Arf6 ADP-ribosylation factor 6 in Drosophila melanogaster

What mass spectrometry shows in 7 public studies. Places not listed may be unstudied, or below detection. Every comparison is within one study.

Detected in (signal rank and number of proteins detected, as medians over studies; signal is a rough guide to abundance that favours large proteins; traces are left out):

• head; no. 2200 of 5300 (3 studies, 1100 to 2500)
• midgut; no. 1600 of 2400 (1 study)
• prepupa; no. 3800 of 6900 (1 study)

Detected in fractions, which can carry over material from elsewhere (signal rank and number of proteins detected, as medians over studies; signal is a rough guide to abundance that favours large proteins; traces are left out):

• L2-4 cells, soluble nuclear extract; no. 370 of 3800 (1 study)
• L2-4 cells, final pellet; no. 380 of 3300 (1 study)
• L2-4 cells, chromatin; no. 430 of 3400 (1 study)
• L2-4 cells, cytoplasm; no. 920 of 3300 (1 study)
• L2-4 cells, membranes; no. 1000 of 3900 (1 study)

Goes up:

• 0 h RPF vs -4 h RPF [midguts of w1118 Drosophila melanogaster animals]: 1.5× (n=4)

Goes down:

• POLγ exonuclease-deficient mtDNA mutator vs tamas wild-type control [fat body of third instar Drosophila melanogaster larvae]: 1.7× (n=4)
• heterozygous tim14 mutation vs mtDNA mutator alone [whole third instar Drosophila melanogaster larvae]: 1.8× (n=4)